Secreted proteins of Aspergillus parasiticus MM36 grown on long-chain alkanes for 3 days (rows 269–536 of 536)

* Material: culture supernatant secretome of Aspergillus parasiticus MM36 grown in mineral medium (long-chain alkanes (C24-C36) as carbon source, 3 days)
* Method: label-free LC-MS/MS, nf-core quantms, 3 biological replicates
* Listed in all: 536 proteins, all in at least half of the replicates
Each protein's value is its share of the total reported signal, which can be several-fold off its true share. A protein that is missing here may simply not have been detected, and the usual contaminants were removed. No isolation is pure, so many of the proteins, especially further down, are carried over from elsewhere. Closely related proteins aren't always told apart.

rank,gene_name,protein,abundance (%),seen_in
269,BDV34DRAFT_185358,rRNA 2'-O-methyltransferase fibrillarin,0.094,3/3
270,BDV34DRAFT_14573,Ribosomal protein L19,0.094,3/3
271,BDV34DRAFT_100142,RRM domain-containing protein,0.094,3/3
272,BDV34DRAFT_226283,Uncharacterized protein,0.094,2/3
273,BDV34DRAFT_85762,Uncharacterized protein,0.094,3/3
274,BDV34DRAFT_187032,Probable alpha-galactosidase A,0.094,3/3
275,BDV34DRAFT_19472,Alpha-glucosidase,0.093,3/3
276,BDV34DRAFT_192807,type-B carboxylesterase/lipase family protein,0.093,3/3
277,BDV34DRAFT_206914,14-3-3 family protein artA,0.093,3/3
278,BDV34DRAFT_71255,Uncharacterized protein,0.092,2/3
279,BDV34DRAFT_225730,Hydrophobin family protein,0.091,3/3
280,BDV34DRAFT_133943,Uncharacterized protein,0.091,3/3
281,BDV34DRAFT_66821,Peptidyl-prolyl cis-trans isomerase domain superfamily protein,0.09,2/3
282,BDV34DRAFT_235976,Probable beta-glucosidase M,0.09,2/3
283,BDV34DRAFT_20878,tpcK family protein,0.09,3/3
284,BDV34DRAFT_180843,RNA binding protein HABP4/SERBP1,0.09,3/3
285,BDV34DRAFT_80233,glycosyl hydrolase 43 family protein,0.089,3/3
286,BDV34DRAFT_185774,Importin subunit alpha,0.089,3/3
287,BDV34DRAFT_212018,Fumarate reductase,0.086,3/3
288,BDV34DRAFT_237434,"Probable succinate dehydrogenase [ubiquinone] flavoprotein subunit, mitochondrial",0.086,3/3
289,BDV34DRAFT_235121,GMC oxidoreductase family protein,0.085,3/3
290,BDV34DRAFT_224220,Uncharacterized protein,0.085,3/3
291,BDV34DRAFT_34360,"Cytochrome c peroxidase, mitochondrial",0.084,3/3
292,BDV34DRAFT_206112,Inosine-5'-monophosphate dehydrogenase,0.084,3/3
293,BDV34DRAFT_192536,class-II aminoacyl-tRNA synthetase family protein,0.084,2/3
294,BDV34DRAFT_198285,Thioredoxin reductase aclD,0.084,3/3
295,BDV34DRAFT_206171,peptidase S28 family protein,0.084,3/3
296,BDV34DRAFT_45711,RRM domain-containing protein,0.083,3/3
297,BDV34DRAFT_199114,Calcofluor white hypersensitive protein,0.082,3/3
298,BDV34DRAFT_214071,Probable beta-glucosidase G,0.082,3/3
299,BDV34DRAFT_191192,Ribose-5-phosphate isomerase,0.082,3/3
300,BDV34DRAFT_201055,Glucose-6-phosphate isomerase,0.081,3/3
301,BDV34DRAFT_207908,"Probable glucan endo-1,3-beta-glucosidase eglC",0.081,3/3
302,BDV34DRAFT_211636,"Oxidoreductase, molybdopterin-binding domain-containing protein",0.08,3/3
303,BDV34DRAFT_202429,Glycerol 2-dehydrogenase (NADP(+)),0.08,3/3
304,BDV34DRAFT_213354,cytochrome P450 family protein,0.08,3/3
305,BDV34DRAFT_213797,Heat shock protein 60,0.079,3/3
306,BDV34DRAFT_61245,Endonuclease,0.078,3/3
307,BDV34DRAFT_233017,Probable beta-glucosidase C,0.078,3/3
308,BDV34DRAFT_185263,Uncharacterized protein,0.078,3/3
309,BDV34DRAFT_233602,FAD-binding PCMH-type domain-containing protein,0.077,2/3
310,BDV34DRAFT_7876,Probable pectate lyase A,0.077,3/3
311,BDV34DRAFT_100411,Ubiquitin 3 binding protein But2 C-terminal domain-containing protein,0.076,3/3
312,BDV34DRAFT_221691,Cell wall mannoprotein 1,0.076,2/3
313,BDV34DRAFT_207679,Fatty acid synthase subunit alpha,0.076,3/3
314,BDV34DRAFT_194185,Large ribosomal subunit protein uL30,0.075,3/3
315,BDV34DRAFT_214461,Small ribosomal subunit protein eS24,0.075,3/3
316,BDV34DRAFT_105549,peptidase M28 family protein,0.075,3/3
317,BDV34DRAFT_234316,T6SS Phospholipase effector Tle1-like catalytic domain-containing protein,0.075,3/3
318,BDV34DRAFT_222216,oxygen-dependent FAD-linked oxidoreductase family protein,0.074,3/3
319,BDV34DRAFT_198776,UTP--glucose-1-phosphate uridylyltransferase,0.073,3/3
320,BDV34DRAFT_209671,Phospho-2-dehydro-3-deoxyheptonate aldolase,0.073,3/3
321,BDV34DRAFT_221728,SGNH hydrolase-type esterase domain-containing protein,0.072,3/3
322,BDV34DRAFT_134121,Mannitol-1-phosphate 5-dehydrogenase,0.072,3/3
323,BDV34DRAFT_229200,Succinate--CoA ligase,0.072,3/3
324,BDV34DRAFT_233155,Nephrocystin 3-like N-terminal domain-containing protein,0.071,3/3
325,BDV34DRAFT_207428,Translationally-controlled tumor protein,0.07,3/3
326,BDV34DRAFT_206644,DUF6699 domain-containing protein,0.07,3/3
327,BDV34DRAFT_214546,NADP-dependent mannitol dehydrogenase,0.07,2/3
328,BDV34DRAFT_115924,"Probable glucan endo-1,6-beta-glucosidase B",0.07,3/3
329,BDV34DRAFT_187787,"ATP synthase subunit 5, mitochondrial",0.069,3/3
330,BDV34DRAFT_215186,14-3-3 family protein artA,0.069,3/3
331,BDV34DRAFT_234786,AB hydrolase superfamily protein,0.069,2/3
332,BDV34DRAFT_10610,"Polyadenylate-binding protein, cytoplasmic and nuclear",0.068,3/3
333,BDV34DRAFT_206423,FAD-dependent glycerol-3-phosphate dehydrogenase family protein,0.068,3/3
334,BDV34DRAFT_199549,Heat shock protein hsp98,0.067,3/3
335,BDV34DRAFT_12165,Leucine aminopeptidase 1,0.067,3/3
336,BDV34DRAFT_162758,ABC transporter superfamily protein,0.067,2/3
337,BDV34DRAFT_186286,AB hydrolase superfamily protein,0.067,2/3
338,BDV34DRAFT_210829,GMC oxidoreductase family protein,0.067,3/3
339,BDV34DRAFT_217855,Aminopeptidase,0.066,3/3
340,BDV34DRAFT_87405,Histone H2A.Z,0.066,2/3
341,BDV34DRAFT_187194,Glutathione transferase family protein,0.066,3/3
342,BDV34DRAFT_202111,Plasma membrane ATPase,0.065,2/3
343,BDV34DRAFT_215929,Endo-chitosanase B,0.065,3/3
344,BDV34DRAFT_162077,Cortical protein marker for cell polarity-domain-containing protein,0.064,3/3
345,BDV34DRAFT_190293,peptidase S10 family protein,0.064,3/3
346,BDV34DRAFT_201543,aldehyde dehydrogenase family protein,0.064,3/3
347,BDV34DRAFT_185583,NAD(P)-binding domain superfamily protein,0.064,3/3
348,BDV34DRAFT_190155,Cell division control protein 48,0.064,3/3
349,BDV34DRAFT_92440,Glutamate decarboxylase,0.063,3/3
350,BDV34DRAFT_212754,Stress response protein ish1,0.063,3/3
351,BDV34DRAFT_6229,Catalase A,0.063,3/3
352,BDV34DRAFT_216605,Actin cortical patch SUR7/pH-response regulator pali,0.063,3/3
353,BDV34DRAFT_230922,Spherulation-specific family 4,0.062,2/3
354,BDV34DRAFT_185701,Isocitrate dehydrogenase,0.062,3/3
355,BDV34DRAFT_53489,Bactericidal permeability-increasing protein,0.062,3/3
356,BDV34DRAFT_232347,Alpha-amylase A type-3,0.061,3/3
357,BDV34DRAFT_224332,Heme peroxidase,0.061,2/3
358,BDV34DRAFT_228623,Thioredoxin-like superfamily protein,0.061,3/3
359,BDV34DRAFT_139890,IgE-binding protein,0.061,3/3
360,BDV34DRAFT_228734,Small ribosomal subunit protein eS28,0.06,3/3
361,BDV34DRAFT_88579,PLC-like phosphodiesterase,0.06,2/3
362,BDV34DRAFT_197465,RNA-binding domain superfamily protein,0.06,3/3
363,BDV34DRAFT_193581,Formate dehydrogenase,0.06,3/3
364,ADK1,Adenylate kinase,0.06,3/3
365,BDV34DRAFT_29028,oxygen-dependent FAD-linked oxidoreductase family protein,0.06,3/3
366,NIP1,Eukaryotic translation initiation factor 3 subunit C,0.059,3/3
367,BDV34DRAFT_187005,Elongation factor 1-beta,0.059,2/3
368,BDV34DRAFT_219897,Uncharacterized protein,0.059,3/3
369,BDV34DRAFT_236791,Probable rhamnogalacturonate lyase C,0.058,3/3
370,BDV34DRAFT_225501,nucleosome assembly protein (NAP) family protein,0.058,3/3
371,BDV34DRAFT_6342,"ATP synthase subunit d, mitochondrial",0.058,3/3
372,BDV34DRAFT_20206,Transglycosylase SLT domain-containing protein,0.058,2/3
373,BDV34DRAFT_230285,K Homology domain-containing protein,0.058,3/3
374,BDV34DRAFT_197865,UDP-glucose 4-epimerase,0.058,3/3
375,TIF32,Eukaryotic translation initiation factor 3 subunit A,0.058,3/3
376,BDV34DRAFT_200434,Porphobilinogen deaminase,0.057,3/3
377,BDV34DRAFT_213055,Pectin lyase fold,0.057,3/3
378,BDV34DRAFT_231656,Carboxypeptidase,0.057,2/3
379,BDV34DRAFT_189241,"Delta-1-pyrroline-5-carboxylate dehydrogenase, mitochondrial",0.057,3/3
380,BDV34DRAFT_133681,Catalase,0.057,3/3
381,BDV34DRAFT_206784,"Acetyl-CoA acetyltransferase erg10B, cytosolic",0.056,3/3
382,BDV34DRAFT_195944,oxygen-dependent FAD-linked oxidoreductase family protein,0.056,2/3
383,BDV34DRAFT_205660,Glycosyl hydrolase family 92-domain-containing protein,0.056,3/3
384,BDV34DRAFT_29478,short-chain dehydrogenases/reductases (SDR) family protein,0.056,3/3
385,BDV34DRAFT_205217,Elongation factor Tu,0.055,3/3
386,BDV34DRAFT_130171,short-chain dehydrogenases/reductases (SDR) family protein,0.055,2/3
387,BDV34DRAFT_206972,Cytochrome b-c1 complex subunit 7,0.054,2/3
388,BDV34DRAFT_213841,BTB domain transcription factor,0.054,3/3
389,BDV34DRAFT_196114,Uncharacterized protein,0.054,3/3
390,BDV34DRAFT_199925,Aspartate-semialdehyde dehydrogenase,0.054,2/3
391,BDV34DRAFT_188203,NAD binding Rossmann fold oxidoreductase,0.053,3/3
392,BDV34DRAFT_56028,Glucosamine-6-phosphate isomerase,0.053,2/3
393,BDV34DRAFT_195656,"Peptidase M60, viral enhancin protein",0.052,3/3
394,BDV34DRAFT_190305,Argininosuccinate synthase,0.052,3/3
395,BDV34DRAFT_17086,Glycolipid transfer protein superfamily protein,0.052,3/3
396,BDV34DRAFT_212360,"Pyruvate dehydrogenase E1 component subunit alpha, mitochondrial",0.052,3/3
397,BDV34DRAFT_211842,RRM domain-containing protein,0.051,3/3
398,BDV34DRAFT_213056,dermatan-sulfate isomerase family protein,0.05,3/3
399,BDV34DRAFT_190547,Armadillo-like helical,0.05,3/3
400,BDV34DRAFT_197016,Protein disulfide-isomerase,0.049,3/3
401,BDV34DRAFT_137558,Bifunctional purine biosynthesis protein ADE17,0.049,3/3
402,BDV34DRAFT_202550,Regulator of chromosome condensation 1/beta-lactamase-inhibitor protein II,0.049,3/3
403,BDV34DRAFT_197518,Aspartyl aminopeptidase,0.049,3/3
404,BDV34DRAFT_183471,FAD/NAD(P)-binding domain superfamily protein,0.049,3/3
405,BDV34DRAFT_164698,Tropomyosin,0.049,3/3
406,BDV34DRAFT_193677,"Succinate dehydrogenase [ubiquinone] iron-sulfur subunit, mitochondrial",0.048,2/3
407,BDV34DRAFT_113147,Acetyl-coenzyme A synthetase,0.048,3/3
408,BDV34DRAFT_4253,Tubulin alpha-1 chain,0.048,3/3
409,BDV34DRAFT_194812,peptidase M28 family protein,0.048,3/3
410,BDV34DRAFT_235807,Polysaccharide lyase,0.047,2/3
411,BDV34DRAFT_199963,NipSnap family protein,0.047,3/3
412,BDV34DRAFT_32926,Neutral ceramidase,0.047,3/3
413,BDV34DRAFT_204354,"6,7-dimethyl-8-ribityllumazine synthase",0.047,2/3
414,BDV34DRAFT_10413,Eukaryotic translation initiation factor 5A,0.047,3/3
415,BDV34DRAFT_205843,D-isomer specific 2-hydroxyacid dehydrogenase family protein,0.047,3/3
416,BDV34DRAFT_225151,Uncharacterized protein,0.047,2/3
417,BDV34DRAFT_164558,amino acid-polyamine-organocation (APC) superfamily protein,0.046,3/3
418,BDV34DRAFT_226957,Carrier domain-containing protein,0.046,3/3
419,BDV34DRAFT_24828,AB hydrolase superfamily protein,0.046,3/3
420,BDV34DRAFT_203109,Dimeric alpha-beta barrel,0.046,2/3
421,BDV34DRAFT_216970,Eisosome protein 1,0.046,3/3
422,BDV34DRAFT_194247,J-protein Zuotin/DnaJC2,0.045,3/3
423,BDV34DRAFT_40229,Thymocyte nuclear protein 1,0.045,3/3
424,BDV34DRAFT_188098,4-aminobutyrate aminotransferase,0.045,3/3
425,BDV34DRAFT_197329,Probable dipeptidyl-peptidase 5,0.045,3/3
426,BDV34DRAFT_194566,Eukaryotic translation initiation factor 3 subunit F,0.045,3/3
427,BDV34DRAFT_204657,short-chain dehydrogenases/reductases (SDR) family protein,0.044,3/3
428,BDV34DRAFT_137430,Pyruvate carboxylase,0.044,3/3
429,BDV34DRAFT_197486,Large ribosomal subunit protein eL33B,0.044,2/3
430,BDV34DRAFT_6429,PrpD family protein,0.044,3/3
431,BDV34DRAFT_232894,Ubiquitin 3 binding protein But2 C-terminal domain-containing protein,0.044,3/3
432,BDV34DRAFT_197046,NAD-specific glutamate dehydrogenase,0.043,3/3
433,BDV34DRAFT_202481,BNR repeat-like domain protein,0.043,2/3
434,BDV34DRAFT_133033,syntaxin family protein,0.043,3/3
435,BDV34DRAFT_202660,DUF7871 domain-containing protein,0.043,3/3
436,BDV34DRAFT_227665,ATP-dependent RNA helicase ded1,0.043,3/3
437,BDV34DRAFT_235514,FAD/NAD(P)-binding domain superfamily protein,0.042,3/3
438,BDV34DRAFT_94276,Actin-related protein 2/3 complex subunit 5,0.042,3/3
439,BDV34DRAFT_197439,Multiprotein-bridging factor 1,0.042,2/3
440,BDV34DRAFT_207396,"Ornithine carbamoyltransferase, mitochondrial",0.042,3/3
441,BDV34DRAFT_188262,Carboxylic ester hydrolase,0.041,2/3
442,BDV34DRAFT_188235,Neutral protease 2,0.041,3/3
443,BDV34DRAFT_113366,Disintegrin and metalloproteinase domain-containing protein B,0.041,2/3
444,BDV34DRAFT_187502,Putative aryl-alcohol dehydrogenase AAD14,0.041,2/3
445,BDV34DRAFT_229642,Probable beta-galactosidase B,0.04,2/3
446,PRT1,Eukaryotic translation initiation factor 3 subunit B,0.04,2/3
447,BDV34DRAFT_201038,Aldolase-type TIM barrel,0.04,3/3
448,BDV34DRAFT_227931,LEA domain protein,0.04,3/3
449,BDV34DRAFT_214911,Apple domain-containing protein,0.04,3/3
450,BDV34DRAFT_183146,Endoplasmic reticulum chaperone BiP,0.039,3/3
451,BDV34DRAFT_233892,major facilitator superfamily protein,0.039,3/3
452,BDV34DRAFT_159566,3-isopropylmalate dehydrogenase A,0.039,3/3
453,BDV34DRAFT_186108,Small ribosomal subunit protein eS12,0.039,2/3
454,BDV34DRAFT_212427,Uncharacterized protein,0.039,3/3
455,BDV34DRAFT_207308,"NADH-ubiquinone oxidoreductase subunit, mitochondrial",0.039,3/3
456,BDV34DRAFT_224288,Jacalin-type lectin domain-containing protein,0.039,3/3
457,BDV34DRAFT_200273,Phosphoglucomutase,0.038,2/3
458,BDV34DRAFT_232182,Non-reducing polyketide synthase albA,0.038,3/3
459,BDV34DRAFT_193041,HMG box domain-containing protein,0.038,2/3
460,BDV34DRAFT_21790,Peptidyl-prolyl cis-trans isomerase,0.038,2/3
461,BDV34DRAFT_226541,Ribosome maturation protein Sdo1/SBDS-like protein,0.038,3/3
462,BDV34DRAFT_183351,K Homology domain-containing protein,0.038,3/3
463,BDV34DRAFT_220082,peptidase M28 family protein,0.038,2/3
464,BDV34DRAFT_206449,"Endo-beta-1,4-glucanase D",0.037,2/3
465,BDV34DRAFT_178236,Branched-chain-amino-acid aminotransferase,0.037,3/3
466,BDV34DRAFT_188165,RRM domain-containing protein,0.037,3/3
467,BDV34DRAFT_230209,glycosyl hydrolase 18 family protein,0.037,2/3
468,BDV34DRAFT_230212,class-I aminoacyl-tRNA synthetase family protein,0.037,2/3
469,BDV34DRAFT_200183,Vacuolar protease A,0.037,3/3
470,BDV34DRAFT_186647,Single-stranded DNA-binding protein,0.036,2/3
471,TIF34,Eukaryotic translation initiation factor 3 subunit I,0.035,3/3
472,BDV34DRAFT_201683,Medium-chain dehydrogenase/reductase,0.035,2/3
473,BDV34DRAFT_142307,Rab GDP-dissociation inhibitor,0.035,3/3
474,BDV34DRAFT_186726,Obg-like ATPase 1,0.035,2/3
475,BDV34DRAFT_209178,NACHT domain-containing protein,0.035,3/3
476,BDV34DRAFT_65397,Kelch-type beta propeller,0.034,2/3
477,BDV34DRAFT_59841,ATP-dependent RNA helicase dbp5,0.034,3/3
478,BDV34DRAFT_205736,Eukaryotic translation initiation factor 2 subunit gamma,0.034,2/3
479,BDV34DRAFT_201687,Adenylosuccinate synthetase,0.034,3/3
480,BDV34DRAFT_230364,VWFA domain-containing protein,0.033,2/3
481,BDV34DRAFT_198686,Nucleotide-diphospho-sugar transferase,0.033,2/3
482,BDV34DRAFT_222912,glycosyl hydrolase 20 family protein,0.033,2/3
483,BDV34DRAFT_193974,26S proteasome regulatory subunit rpn-8,0.033,3/3
484,BDV34DRAFT_223276,FMN-dependent alpha-hydroxy acid dehydrogenase family protein,0.033,2/3
485,BDV34DRAFT_162009,K Homology domain-containing protein,0.032,3/3
486,BDV34DRAFT_4676,Ras-related protein Rab-11A,0.032,2/3
487,BDV34DRAFT_137475,Clathrin heavy chain,0.032,2/3
488,BDV34DRAFT_196786,Aspartate aminotransferase,0.032,2/3
489,BDV34DRAFT_218236,Aminopeptidase,0.032,2/3
490,BDV34DRAFT_184028,RuvB-like helicase 2,0.032,2/3
491,BDV34DRAFT_155669,MIF4G domain-containing protein,0.032,3/3
492,BDV34DRAFT_205963,Histidine triad (HIT) protein,0.031,2/3
493,BDV34DRAFT_218423,"Pyruvate dehydrogenase E1 component subunit beta, mitochondrial",0.031,2/3
494,BDV34DRAFT_232637,Probable alpha-L-arabinofuranosidase B,0.031,3/3
495,BDV34DRAFT_224217,26S proteasome regulatory subunit Rpn7/COP9 signalosome complex subunit 1,0.031,3/3
496,BDV34DRAFT_86748,ATP-dependent 6-phosphofructokinase 1,0.031,2/3
497,BDV34DRAFT_195497,Uncharacterized protein,0.03,3/3
498,BDV34DRAFT_198890,nitrite and sulfite reductase 4Fe-4S domain family protein,0.03,3/3
499,BDV34DRAFT_197446,eIF-2-beta/eIF-5 family protein,0.03,3/3
500,BDV34DRAFT_80888,Aldo-keto reductase,0.029,2/3
501,BDV34DRAFT_78788,transferase hexapeptide repeat family protein,0.029,2/3
502,BDV34DRAFT_193568,oxygen-dependent FAD-linked oxidoreductase family protein,0.029,2/3
503,BDV34DRAFT_188058,NADH dehydrogenase [ubiquinone] 1 alpha subcomplex subunit,0.028,3/3
504,BDV34DRAFT_215135,Saccharopine dehydrogenase,0.028,2/3
505,BDV34DRAFT_195002,Uncharacterized protein,0.028,3/3
506,TIF35,Eukaryotic translation initiation factor 3 subunit G,0.027,3/3
507,BDV34DRAFT_46280,Metal-independent alpha-mannosidase,0.027,2/3
508,BDV34DRAFT_106542,AB hydrolase superfamily protein,0.027,2/3
509,BDV34DRAFT_204849,"Cytochrome c oxidase subunit 4, mitochondrial",0.026,2/3
510,BDV34DRAFT_71077,FadB,0.026,2/3
511,BDV34DRAFT_185257,GST superfamily protein,0.026,2/3
512,BDV34DRAFT_204153,Cystathionine beta-synthase,0.026,3/3
513,BDV34DRAFT_160921,Acetyl-CoA carboxylase,0.026,2/3
514,BDV34DRAFT_210615,class-I aminoacyl-tRNA synthetase family protein,0.025,3/3
515,BDV34DRAFT_129635,C2 domain-containing protein,0.025,2/3
516,BDV34DRAFT_192529,Succinyl-CoA:3-ketoacid-coenzyme A transferase,0.024,3/3
517,BDV34DRAFT_237697,Probable feruloyl esterase B-2,0.024,2/3
518,BDV34DRAFT_204350,Proteasome subunit alpha type,0.023,2/3
519,BDV34DRAFT_188644,XFP family protein,0.023,2/3
520,BDV34DRAFT_204416,Probable endonuclease LCL3,0.023,3/3
521,BDV34DRAFT_107253,acetylglutamate kinase family protein,0.023,2/3
522,BDV34DRAFT_116665,AP complex subunit beta,0.023,2/3
523,BDV34DRAFT_215398,RRM domain-containing protein,0.023,2/3
524,BDV34DRAFT_204665,AccD/PCCB family protein,0.022,2/3
525,BDV34DRAFT_144098,short-chain dehydrogenases/reductases (SDR) family protein,0.021,3/3
526,BDV34DRAFT_142195,Acyl CoA binding protein-domain-containing protein,0.02,2/3
527,BDV34DRAFT_183506,"ATP synthase subunit 4, mitochondrial",0.02,2/3
528,BDV34DRAFT_186708,Uncharacterized protein,0.019,2/3
529,BDV34DRAFT_121721,Phosphoacetylglucosamine mutase,0.018,2/3
530,BDV34DRAFT_186390,"Malate synthase, glyoxysomal",0.018,2/3
531,BDV34DRAFT_36957,V-type proton ATPase subunit B,0.017,2/3
532,BDV34DRAFT_189428,Bifunctional cytochrome P450/NADPH--P450 reductase,0.017,2/3
533,BDV34DRAFT_192260,SLA2 family protein,0.017,2/3
534,BDV34DRAFT_226422,formate--tetrahydrofolate ligase family protein,0.017,2/3
535,BDV34DRAFT_227656,Uncharacterized protein,0.016,2/3
536,BDV34DRAFT_208276,faeC family protein,0.015,2/3